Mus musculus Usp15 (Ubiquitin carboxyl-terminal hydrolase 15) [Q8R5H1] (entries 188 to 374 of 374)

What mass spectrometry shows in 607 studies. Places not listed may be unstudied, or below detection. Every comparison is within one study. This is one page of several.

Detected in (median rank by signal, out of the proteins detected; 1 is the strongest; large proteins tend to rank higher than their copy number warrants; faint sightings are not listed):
- intestinal organoids; rank 2100 of 4600 (3 studies, 1800 to 2100)
- embryonic cerebral cortex; rank 2400 of 6200 (2 studies, 2100 to 2800)
- alveolar macrophages; rank 2000 of 4000 (1 study)
- cultured microglia; rank 2600 of 7000 (1 study)
- cortical neurons; rank 2400 of 5800 (6 studies, 1300 to 3400)
- cecum; rank 2000 of 4200 (1 study)
- proximal colon; rank 2400 of 5900 (1 study)
- bone marrow-derived dendritic cells; rank 1800 of 3200 (1 study)
- hematopoietic progenitor cells; rank 2600 of 6600 (1 study)
- small cell lung cancer cells; rank 2400 of 5700 (1 study)
- heart infarct border zone; rank 1700 of 2900 (1 study)
- subcutaneous adipose tissue; rank 3000 of 8700 (1 study)
- bone marrow inflammatory monocytes; rank 2600 of 6700 (1 study)
- intestine; rank 2800 of 7600 (3 studies, 2500 to 3400)
- pancreatic cancer cells; rank 2700 of 7100 (1 study)
- hepatoma cells; rank 3000 of 8600 (1 study)
- small intestine; rank 2500 of 6000 (2 studies, 2100 to 2900)
- ventral tegmental area; rank 1900 of 3200 (1 study)
- marginal zone B cells; rank 2300 of 4900 (1 study)
- blood myeloid cells; rank 2500 of 6000 (1 study)
- splenic marginal zone B cells; rank 2300 of 4900 (1 study)
- lung; rank 2600 of 6000 (16 studies, middle half 1800 to 2800)
- cancer-associated fibroblasts; rank 2500 of 5500 (1 study)
- dentate gyrus; rank 2300 of 4700 (1 study)
- medial prefrontal cortex; rank 1600 of 2400 (1 study)
- mIMCD-3 cells; rank 2400 of 5100 (2 studies, 1600 to 3100)
- CGR8 cells; rank 2600 of 6000 (1 study)
- hypothalamus; rank 2700 of 6200 (6 studies, 1800 to 4200)
- round spermatids; rank 2700 of 6100 (2 studies, 2100 to 3200)
- tendon; rank 2100 of 3600 (1 study)
- subcutaneous white adipose tissue; rank 2700 of 6100 (3 studies, 2200 to 3500)
- submandibular gland; rank 2100 of 3900 (1 study)
- J774A.1 cells; rank 2700 of 5900 (1 study)
- peritoneal exudate cells; rank 2400 of 4700 (1 study)
- Paneth cells; rank 2300 of 4600 (1 study)
- Pfa1 cells; rank 2200 of 4100 (1 study)
- calvarial osteoblasts; rank 2500 of 4800 (1 study)
- lens; rank 2000 of 3100 (2 studies, 1900 to 2000)
- colon; rank 2300 of 4400 (8 studies, middle half 2000 to 2400)
- Paneth cells (Mus musculus with Salmonella enterica); rank 2400 of 4600 (1 study)
- alveolar type 2 cells; rank 2200 of 3700 (1 study)
- visceral adipose tissue; rank 2800 of 6300 (2 studies, 2700 to 3000)
- C2C12 myotubes; rank 2200 of 3800 (3 studies, 1200 to 2400)
- brain endothelial cells; rank 2700 of 5500 (3 studies, 1600 to 3300)
- testis; rank 2900 of 6600 (6 studies, 2200 to 4200)
- kidney glomerulus; rank 3400 of 8800 (1 study)
- sublingual gland; rank 2300 of 3900 (1 study)
- BV-2 cells; rank 2800 of 6200 (3 studies, 1400 to 3000)
- NCU10K cells; rank 2200 of 3600 (1 study)
- spermatocytes; rank 3000 of 7000 (1 study)
- glomerulus; rank 2400 of 4200 (3 studies, 1600 to 3300)
- hepatocytes; rank 3200 of 7700 (2 studies, 2200 to 4200)
- peritoneal mast cells; rank 2500 of 4700 (1 study)
- KP-1 cells; rank 2300 of 3600 (1 study)
- nucleus pulposus; rank 2500 of 4300 (1 study)
- spinal cord; rank 2200 of 3300 (3 studies, 1700 to 2200)
- peritoneal macrophages; rank 3100 of 6800 (1 study)
- forebrain excitatory neurons; rank 2600 of 4700 (1 study)
- AML12 cells; rank 2400 of 4100 (3 studies, 2000 to 2900)
- small intestine epithelium; rank 2700 of 4900 (1 study)
- naive CD8+ T cells; rank 2700 of 4700 (2 studies, 2600 to 2700)
- cortex; rank 2900 of 5400 (2 studies, 1800 to 4000)
- γδT17 cells; rank 3000 of 6100 (1 study)
- dentate gyrus granule cell layer; rank 2400 of 3700 (1 study)
- GT1-7 cells; rank 2400 of 3700 (1 study)
- neural retina; rank 3100 of 6200 (2 studies, 2800 to 3400)
- induced regulatory T cells; rank 2400 of 3800 (1 study)
- lung tumor; rank 2800 of 5000 (2 studies, 2400 to 3300)
- spermatogonia; rank 3100 of 5900 (2 studies)
- muscle stem cells; rank 3100 of 5900 (2 studies, 3000 to 3100)
- kidney medullary cells; rank 2600 of 4200 (1 study)
- brown adipose tissue; rank 2800 of 4700 (7 studies, 940 to 3200)
- reprogrammed hepatocytes; rank 2600 of 3800 (1 study)
- intestinal epithelial cells; rank 3600 of 7300 (1 study)
- hippocampal CA pyramidal cell layer; rank 2600 of 3800 (1 study)
- inhibitory forebrain neurons; rank 2600 of 3800 (1 study)
- kidney tubules; rank 3300 of 6100 (2 studies, 2700 to 3900)
- splenic red pulp macrophages; rank 3400 of 6400 (1 study)
- retina; rank 3500 of 6700 (4 studies, 1800 to 4800)
- astrocytes; rank 3500 of 6800 (2 studies, 3000 to 4100)
- ovary; rank 3600 of 6900 (2 studies, 3400 to 3900)
- MEF cells; rank 3200 of 5100 (1 study)
- adipose tissue; rank 3600 of 6500 (1 study)
- gonadal white adipocytes; rank 3900 of 7600 (1 study)
- microglia; rank 3700 of 6700 (6 studies, 1400 to 4600)
- colon epithelium (Mus musculus with Citrobacter rodentium); rank 3600 of 6300 (1 study)
- BMA3.1A7 cells; rank 3400 of 5500 (1 study)
- mast cells; rank 3800 of 6600 (1 study)

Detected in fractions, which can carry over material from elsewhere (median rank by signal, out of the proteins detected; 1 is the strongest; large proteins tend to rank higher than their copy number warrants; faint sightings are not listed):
- gastrocnemius muscle, soluble fraction; rank 380 of 4300 (1 study)
- skeletal muscle, cytosol; rank 410 of 1500 (1 study)
- primary myoblasts, cytoplasm; rank 760 of 3800 (1 study)
- cerebral cortex, cytosol; rank 1100 of 8200 (1 study)
- hippocampus, cytosol; rank 1200 of 7800 (1 study)
- embryonic stem cells, cytosol; rank 850 of 3300 (1 study)
- cerebral cortex, synaptoneurosomes; rank 1400 of 8600 (1 study)
- heart left ventricle, soluble fraction; rank 1100 of 5500 (1 study)
- heart, membranes; rank 1100 of 4900 (1 study)
- mesothelial cells, cytosol; rank 1200 of 4200 (1 study)
- liver, post-nuclear supernatant; rank 1100 of 3800 (1 study)
- liver, cytoplasm; rank 1500 of 6600 (1 study)
- stem cells, chromatin; rank 1300 of 4600 (1 study)
- C2C12 cells, cytoplasm; rank 1700 of 6900 (1 study)
- bone marrow, cytoplasm; rank 1700 of 7300 (1 study)
- bone marrow, membranes; rank 1900 of 8900 (1 study)
- cerebral cortex, synaptosomes; rank 2300 of 8100 (1 study)

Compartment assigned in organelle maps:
- cytosol; E14TG2a cells
- cytoplasm; liver

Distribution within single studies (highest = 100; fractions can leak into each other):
- metaphase II oocytes 100, 1-cell embryo 98, germinal vesicle oocytes 85, 2-cell embryo 72, down to blastocyst 6
- MII oocytes 100, late 1-cell embryo 84, late 2-cell embryo 69, 4-cell embryo 67, down to blastocyst 24
- cultured microglia 100, BV-2 cells 86, microglia 21
- skeletal muscle 100, bone marrow 64, spleen 64, heart 63, down to small intestine 24
- dorsal root ganglion 100, paw skin 52, sciatic nerve 38, dorsal spinal cord 27
- fractions of neural stem cells: cytosol 100, whole 53, nucleus 14
- fractions of 4T1 cells: small extracellular vesicles 100, large extracellular vesicles 96, blebbisomes 66, 2800 g pellet 51, down to motile vesicles 17

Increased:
- primary B cells from mouse lymph nodes, activated in culture; LPS + IL-4 stimulation vs naive: 1.8x (n=3)
- B cells purified from lymph nodes of adult C57BL/6 mice; anti-CD40 + IL-4 (40 h) vs naive: 1.6x (n=3)
- B cells purified from lymph nodes of adult C57BL/6 mice; anti-IgM + IL-4 (40 h) vs naive: 1.6x (n=3)
- CD8+ T cells from wild-type mice; CD3/CD28 stimulation for 48 h vs not stimulated, Foxk1 knockout: 1.9x (n=4)
- mouse embryonic fibroblasts and early iPSC colonies during reprogramming with Yamanaka factors; day 3 vs day 0 of reprogramming, wild-type: 1.8x (n=3)
- mouse embryonic fibroblasts and early iPSC colonies during reprogramming with Yamanaka factors; day 3 vs day 0 of reprogramming, CYLD-deficient: 2.1x (n=3)
- mouse embryonic stem cells (E14TG2a) differentiated towards epiblast-like cells; 48 h of epiblast-like cell induction vs untreated: 1.6x (n=4)
- mouse embryonic stem cells (E14TG2a) differentiated towards epiblast-like cells; 72 h of epiblast-like cell induction vs untreated: 1.6x (n=4)
- mouse E14Tg2a embryonic stem cells; serum/LIF steady state vs 2iL ground state: 3.1x (n=3)
- mouse E14Tg2a embryonic stem cells; epiblast-like stem cells (72 h) vs 2iL ground state: 1.7x (n=3)
- mouse E14Tg2a embryonic stem cells; 2iL to serum/LIF for 1 day vs 2iL: 1.7x (n=3)
- mouse E14Tg2a embryonic stem cells; 2iL to serum/LIF for 3 days vs 2iL: 2.6x (n=3)
- mouse E14Tg2a embryonic stem cells; 2iL to serum/LIF for 7 days vs 2iL: 2.4x (n=3)
- medium conditioned for 24 h by gonadal white adipose tissue adipocytes from high-fat-diet-fed mice; medium from Atg7 knockout adipocytes vs medium from wild type adipocytes, both on high-fat diet: 1.5x (n=4)
- immortalized mouse macrophages (wild type); LPS (6 h) vs untreated: 1.9x (n=3)
- immortalized mouse macrophages (wild type); LPS (24 h) vs untreated: 1.7x (n=3)
- immortalized mouse macrophages with CRISPR MARCKS knockout; LPS (6 h) vs untreated, in MARCKS knockout cells: 1.9x (n=3)
- immortalized mouse macrophages with CRISPR MARCKS knockout; LPS (24 h) vs untreated, in MARCKS knockout cells: 1.8x (n=3)
- cytoplasmic fraction of livers from 3-month-old C57BL/6 mice; hepatocyte-specific Atg7 knockout vs control: 1.6x
- macrophages differentiated in culture from mouse Hoxb8 progenitors with M-CSF; poly(I:C) (10 µg/ml, 24 h) vs untrained: 1.5x (n=4)
- naive CD4+ T cells purified from spleens of mice; 24 h activation with anti-CD3/CD28 vs resting, young mice: 3.4x (n=3)
- oocytes isolated from mouse ovaries; postnatal day 5 vs day 2: 4.4x (n=6)
- oocytes isolated from mouse ovaries; postnatal day 15 vs day 10: 1.5x (n=6)
- primary hepatocytes isolated from liver of adult male C57BL/6NTac mice and 2D-cultured vs liver of adult male C57BL/6NTac mice; 24 h 2D culture of primary hepatocytes vs whole liver: 2.9x (n=8)
- sorted blood reticulocytes of mice; Ube2h conditional knockout vs wild type: 1.4x (n=3)
- sorted blood reticulocytes of mice; Maea conditional knockout (Vav1-Cre) vs wild type: 1.4x (n=2)

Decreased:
- secreted proteins in concentrated culture supernatant of mouse 9091 pancreatic cancer cells; trametinib plus nintedanib (3 days) vs untreated: 1.6x (n=3)
- secreted proteins in concentrated culture supernatant of mouse 9091 pancreatic cancer cells; trametinib plus nintedanib (7 days) vs untreated: 2.5x (n=3)
- primary B cells from mouse lymph nodes, activated in culture; rapamycin vs no rapamycin, both with anti-IgM + anti-CD40 + IL-4: 1.5x (n=3)
- blastocysts from C57BL/6J female x PWK/PhJ male mice, cultured in vitro from 8-cell embryos vs full-grown oocytes of C57BL/6J female mice; blastocyst vs full-grown oocyte: 7.2x (n=2)
- EpCAM+ colonic epithelial cells sorted from distal colon of C57BL/6 mice; wild-type C. rodentium-attached cells (6 dpi) vs uninfected: 1.6x (n=3)
- EpCAM+ colonic epithelial cells sorted from distal colon of C57BL/6 mice; CRM12 C. rodentium-attached cells (6 dpi) vs uninfected: 1.8x (n=3)
- mouse embryonic fibroblasts and early iPSC colonies during reprogramming with Yamanaka factors; CYLD-deficient vs wild-type, day 3 of reprogramming: 1.6x (n=3)
- gastrocnemius muscle of adult male mice; COX10 knockout vs wild type: 1.8x (n=3)
- mouse Hepa1-6 hepatoma cells; 6-AN/Cys@ZIF-8 (24 h) vs untreated: 1.6x (n=4)
- matrix vesicles isolated from extracellular matrix of MC3T3-E1 mouse osteoblast cultures; day 21 vs day 7 of osteogenic differentiation: 1.8x (n=3)
- mouse embryonic fibroblast (MEF) cells; osmotic stress (sucrose 450 mosm/L, 24 h) vs control medium, both mock transfected: 1.5x (n=5)
- oocyte-like cells (mini-oocytes) induced in culture from mouse embryonic stem cells vs fully grown oocytes collected from ovaries of mice; 4F mini-oocytes (day 21) vs in vivo fully grown oocytes: 2.3x (n=3)
- oocyte-like cells (mini-oocytes) induced in culture from mouse embryonic stem cells vs fully grown oocytes collected from ovaries of mice; 8F mini-oocytes (day 21) vs in vivo fully grown oocytes: 2.4x (n=3)
- mouse NIH-3T3 fibroblasts; valinomycin with oleic acid vs valinomycin alone: 5.6x (n=3)
- testes of adult mice; Mov10l1 conditional knockout vs littermate control: 3.6x (n=5)

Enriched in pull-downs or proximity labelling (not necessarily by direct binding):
- pull-downs with biotinylated peptides from sciatic nerve axoplasm of mice; R3 peptide pull-down vs A3 control peptide pull-down: 12x (n=3)
- pull-downs with biotinylated peptides from sciatic nerve axoplasm of mice; R4 peptide pull-down vs N4 control peptide pull-down: 22x (n=3)
- streptavidin pull-downs of APEX2-biotinylated proteins from the substantia nigra pars compacta of adult mice with Anxa1-Cre-targeted dopamine neurons; Anxa1-Cre APEX2 pull-down vs Cre-negative control, Lrrk2 G2019S vehicle: 4.8x (n=3)

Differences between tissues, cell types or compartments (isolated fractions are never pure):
- extracellular vesicles from mouse 4T1 breast cancer cells; MoVes vs small EVs: 4.6x lower (n=3)
- extracellular vesicles from mouse 4T1 breast cancer cells; MoVes vs large EVs: 5.6x lower (n=3)
- Mus musculus; brain capillary fraction vs whole brain lysate: 2.4x lower (n=4)
- Mus musculus; isolated brain endothelial cells vs full brain tissue: 2.7x lower (n=4)
- Mus musculus; cTECs vs mTECs: 1.5x higher (n=3)
- Mus musculus; dorsal spinal cord vs dorsal root ganglia: 3.7x lower (n=6)
- fractions of E14 mouse embryonic stem cells; nuclear extract vs cytosolic fraction: 19x lower (n=2)
- Mus musculus; kidney vs brain: 1.5x lower (n=2)
- Mus musculus; liver vs brain: 1.4x lower (n=2)
- mouse neural stem cells; nucleus vs whole cell input: 3.7x lower (n=4)
- mouse neural stem cells; nucleus vs cytosol: 6.9x lower (n=4)
- Mus musculus T-cell blasts; TIS vs parental cell lysate: 8.3x lower (n=3)
- Mus musculus T-cell blasts; exosomes vs parental cell lysate: 25x lower (n=3)
- Mus musculus T-cell blasts; exosomes vs parental cell lysate: 1.8x lower (n=3)

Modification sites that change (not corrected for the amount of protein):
- S229 phosphorylation (Q8R5H1): 3T3-L1 adipocytes differentiated in culture from fibroblasts; BCNU and auranofin (2 h) vs untreated, both stimulated with insulin: 1.6x higher (n=4)
- S229 phosphorylation (Q8R5H1): 3T3-L1 adipocytes differentiated in culture from fibroblasts; insulin stimulation vs no insulin, both untreated: 1.7x higher (n=4)
- S229 phosphorylation (Q8R5H1): mouse 3T3-L1 adipocytes differentiated in culture; insulin (100 nM, 10 min) vs no insulin, in control cells: 1.8x higher (n=6)
- S229 phosphorylation (Q8R5H1): mouse 3T3-L1 adipocytes differentiated in culture; insulin (100 nM, 10 min) vs no insulin, in dexamethasone-treated cells: 1.8x higher (n=4)
- S229 phosphorylation (Q8R5H1): mouse 3T3-L1 adipocytes differentiated in culture; insulin (100 nM, 10 min) vs no insulin, in MPQ-treated cells: 1.7x higher (n=4)
- S229 phosphorylation (Q8R5H1): mouse 3T3-L1 adipocytes differentiated in culture; chronic insulin vs untreated, both insulin-stimulated: 1.8x lower (n=4)
- S229 phosphorylation (Q8R5H1): cultured hippocampal neurons from mouse embryos (DIV21); high KCl (56 mM, 5 min) vs low KCl (5.6 mM, 5 min): 1.7x lower (n=4)
- S242 phosphorylation (Q8R5H1): mouse embryonic stem cells grown in SILAC medium; etoposide (0.5 µM, 4 h) vs untreated: 3.1x lower (n=2)
- T226 phosphorylation (Q8R5H1): Erk1-knockout, Erk2-null mouse embryonic stem cells expressing analogue-sensitive Erk2 Q103A and inducible cRAF-ErT2; 4OHT induction of cRAF-ErT2 (2 h) vs non-induced, both with DMSO: 2.6x higher (n=3)
- T226 phosphorylation (Q8R5H1): Erk1-knockout, Erk2-null mouse embryonic stem cells expressing analogue-sensitive Erk2 Q103A and inducible cRAF-ErT2; 1-NM-PP1 vs DMSO pretreatment, both with 4OHT induction: 2.1x lower (n=3)
- T237 phosphorylation (Q8R5H1): Erk1-knockout, Erk2-null mouse embryonic stem cells expressing analogue-sensitive Erk2 Q103A and inducible cRAF-ErT2; 4OHT induction of cRAF-ErT2 (2 h) vs non-induced, both with DMSO: 2.7x higher (n=3)
- T237 phosphorylation (Q8R5H1): Erk1-knockout, Erk2-null mouse embryonic stem cells expressing analogue-sensitive Erk2 Q103A and inducible cRAF-ErT2; 1-NM-PP1 vs DMSO pretreatment, both with 4OHT induction: 2.3x lower (n=3)
- Y276 phosphotyrosine (Q8R5H1): mouse NMuMG mammary epithelial cells stably expressing the indicated construct; Fgfr2 lacking exon 18 vs full-length Fgfr2: 2x higher (n=3)
- Y479 phosphotyrosine (Q8R5H1): mouse NMuMG mammary epithelial cells stably expressing the indicated construct; Fgfr2 lacking exon 18 vs full-length Fgfr2: 5.4x higher (n=3)
- Y926 phosphotyrosine (Q8R5H1): mouse NMuMG mammary epithelial cells stably expressing the indicated construct; Fgfr2 lacking exon 18 vs full-length Fgfr2: 1.8x higher (n=3)